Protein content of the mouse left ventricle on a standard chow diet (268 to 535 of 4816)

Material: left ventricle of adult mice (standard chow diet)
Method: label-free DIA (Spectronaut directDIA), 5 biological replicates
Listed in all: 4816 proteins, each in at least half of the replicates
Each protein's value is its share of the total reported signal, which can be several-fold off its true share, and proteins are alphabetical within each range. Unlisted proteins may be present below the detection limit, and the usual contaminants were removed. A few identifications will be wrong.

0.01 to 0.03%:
Acad12 [D3Z7X0]; Acad8 [Q9D7B6]; Acot1 [O55137]; Acot13 [Q9CQR4]; Acot2 [Q9QYR9]; Acsf3 [Q3URE1]; Acsl6 [Q91WC3]; Acss1 [Q99NB1]; Actg1 [P63260]; Acyp2 [P56375]; Adh5 [P28474]; Adprhl1 [A0A0N4SVK8]; Ahsg [P29699]; Aifm1 [B1AU25]; Ak3 [Q9WTP7]; Akr7a2 [Q8CG76].
Aldh5a1 [Q8BWF0]; Anxa2 [P07356]; Anxa5 [P48036]; Apobec2 [Q9WV35]; Aqp1 [Q02013]; Arhgdia [Q99PT1]; Asb15 [Q8VHS6]; Atp5mj [P56379]; Auh [Q9JLZ3]; Bag3 [Q9JLV1]; Bckdha [Q3U3J1]; Bdh1 [Q80XN0]; Bphl [Q8R164]; Calm1/Calm2/Calm3 [P0DP26]; Canx [P35564]; Capza2 [P47754].
Capzb [P47757]; Casp4 [P70343]; Cct8 [P42932]; Cd81 [P35762]; Cdh13 [Q9WTR5]; Cdh2 [P15116]; Cdh4 [P39038]; Cfl1 [P18760]; Cfl2 [P45591]; Ckap4 [Q8BMK4]; Cltb [Q6IRU5]; Clybl [Q8R4N0]; Cnrip1 [Q5M8N0]; Col15a1 [O35206]; Col3a1 [P08121]; Col4a1 [P02463].
Col6a1 [Q04857]; Col6a2 [Q02788]; Col6a3 [E9PWQ3]; Coq10a [A0A1W2P7G5]; Coq3 [Q8BMS4]; Coq7 [P97478]; Coq9 [Q8K1Z0]; Cox17 [P56394]; Cox20 [Q9D7J4]; Cox6a1 [P43024]; Ctsd [P18242]; Cyb5a [P56395]; Cyb5b [Q9CQX2]; Cyb5r3 [Q9DCN2]; Dbt [P53395]; Dcn [P28654].
Dglucy [Q8BH86]; Dhrs4 [Q99LB2]; Dsp [E9Q557]; Dstn [Q9R0P5]; Dynll2 [Q9D0M5]; Eci2 [Q9WUR2]; Eef1g [Q9D8N0]; Eef2 [P58252]; Eftud2 [O08810]; Ehd1 [Q9WVK4]; Ehd2 [Q8BH64]; Ehd4 [Q9EQP2]; Eif4a2 [P10630]; Elob [P62869]; Endog [O08600]; Ephx2 [P34914].
Fam162a [Q9D6U8]; Fau [P62862]; Fbn1 [Q61554]; Fech [P22315]; Fgb [Q8K0E8]; Fgg [Q8VCM7]; Fis1 [Q9CQ92]; Fkbp1a [P26883]; Fkbp3 [Q62446]; Flnc [Q8VHX6]; Fundc2 [Q9D6K8]; Glo1 [Q9CPU0]; Grpel1 [Q99LP6]; Gsta3 [P30115]; Gsta4 [P24472]; Gstk1 [Q9DCM2].
Gstm2 [P15626]; Gsto1 [O09131]; H1-0 [P10922]; Hhatl [Q9D1G3]; Hibadh [Q99L13]; Hibch [Q8QZS1]; Hk1 [P17710]; Hk2 [O08528]; Hnrnpa2b1 [O88569]; Hpx [Q91X72]; Hrc [G5E8J6]; Hsdl2 [Q2TPA8]; Hspb8 [Q9JK92]; Hspg2 [E9PZ16]; Kgd4 [Q9CQX8]; Kpnb1 [P70168].
Kyat3 [Q71RI9]; Lama2 [Q60675]; Lamb1 [P02469]; Lap3 [Q9CPY7]; Lmna [P48678]; Lrpprc [Q6PB66]; Lum [P51885]; Lypla1 [P97823]; Maob [Q8BW75]; Mccc1 [Q99MR8]; Mccc2 [Q3ULD5]; Mdp1 [Q9D967]; Micos10 [Q7TNS2]; Mif [P34884]; Mrpl12 [Q9DB15]; Msrb2 [Q78J03].
Mtch2 [Q791V5]; Mtco1 [P00397]; Mtfp1 [Q9CRB8]; Mtnd1 [P03888]; Mtx2 [O88441]; Myh7b [A2AQP0]; Naca [P70670]; Naxe [Q8K4Z3]; Nceh1 [Q8BLF1]; Ndufa11 [Q9D8B4]; Nid1 [P10493]; Nqo1 [Q64669]; Ogdhl [B2RXT3]; Opa1 [P58281]; Pcbp2 [Q61990]; Pccb [Q99MN9].
Pdk1 [Q8BFP9]; Pdk2 [Q9JK42]; Pfkl [P12382]; Pfkm [P47857]; Pfn1 [P62962]; Pgam1 [Q9DBJ1]; Pgm1 [Q9D0F9]; Pgm5 [Q8BZF8]; Phb2 [O35129]; Pkp2 [Q9CQ73]; Plpbp [Q9Z2Y8]; Ppa2 [Q91VM9]; Ppp1r12b [Q8BG95]; Ppp2cb [P62715]; Prdx1 [P35700]; Prdx2 [Q61171].
Psme1 [P97371]; Ptgr2 [Q8VDQ1]; Ptgr3 [Q8BGC4]; UPF0598 protein C8orf82 homolog (Q8VE95); Rac1 [P63001]; Rpl13 [P47963]; Rpl18 [P35980]; Rpl19 [P84099]; Rpl26 [P61255]; Rpl27a [P14115]; Rpl6 [P47911]; Rpl7 [P14148]; Rpl7a [P12970]; Rps14 [P62264]; Rps18 [P62270]; Rps19 [Q9CZX8].
Rps20 [P60867]; Rps25 [P62852]; Rps28 [P62858]; Rps3 [P62908]; Rps4x [P62702]; Rps5 [P97461]; Rps6 [P62754]; Rps8 [P62242]; Rps9 [Q6ZWN5]; Rpsa [P14206]; Rtn2 [O70622]; Ryr2 [E9Q401]; S100a6 [P14069]; Samm50 [Q8BGH2]; Sccpdh [Q8R127]; Sdhd [Q9CXV1].
Serpina1a [P07758]; Serpina1d [Q00897]; Serpina3k [A0A0R4J0I1]; Serpinc1 [P32261]; Sgca [P82350]; Sgcg [P82348]; Slc16a1 [P53986]; Slc25a13 [Q9QXX4]; Slc2a4 [P14142]; Smyd1 [P97443]; Sorbs1 [A0A5F8MPJ2]; Sptan1 [P16546]; Sptbn1 [Q62261]; Sqor [Q9R112]; Suclg2 [Q9Z2I8]; Tagln2 [Q9WVA4].
Tf [Q921I1]; Tgm2 [P21981]; Timm9 [Q9WV98]; Tmem65 [Q4VAE3]; Tns1 [A0A087WQS0]; Tomm20 [Q9DCC8]; Tpt1 [P63028]; Tubb3 [Q9ERD7]; Tubb5 [P99024]; Tubb6 [Q922F4]; Ube2n [P61089]; Ube2v1 [Q9CZY3]; Vapa [Q9WV55]; Vapb [Q9QY76]; Vcl [Q64727]; Vcp [Q01853].
Wdr1 [O88342]; Ybx1 [P62960]; Ywhab [Q9CQV8]; Ywhae [P62259]; Ywhag [P61982]; Zbed5 [B2RPU8].

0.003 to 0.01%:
Acad9 [Q8JZN5]; Akr1b10 [G5E895]; CEFIP [D3Z1D3]; Cuta [Q9CQ89]; Dnaja2 [Q9QYJ0]; Dnm1l [Q8K1M6]; Fga [E9PV24]; Gm20441 [G3UYJ7]; Gnb2 [P62880]; Gng12 [Q9DAS9]; Isoc2a [P85094]; Lonp1 [Q8CGK3]; Lpl [P11152]; Map4 [P27546]; Msra [Q9D6Y7]; Myh9 [Q8VDD5]; Nutf2 [P61971]; Pgls [Q9CQ60]; Prkar1a [Q9DBC7]; Qdpr [Q8BVI4]; Rab14 [Q91V41]; Rpl11 [Q9CXW4]; Rpl23 [P62830].
Rpl31 [P62900]; Rtn3 [Q9ES97]; Sdr39u1 [Q5M8N4]; Selenbp1 [P17563]; Serpinb6 [Q60854]; Sirt5 [Q8K2C6]; Slmap [Q3URD3]; Sorbs2 [Q3UTJ2]; Spr [Q91XH5]; Tagln [P37804]; Timm44 [O35857]; Timm50 [Q9D880]; Txnl1 [Q8CDN6]; Uba1 [Q02053]; Uchl3 [Q9JKB1].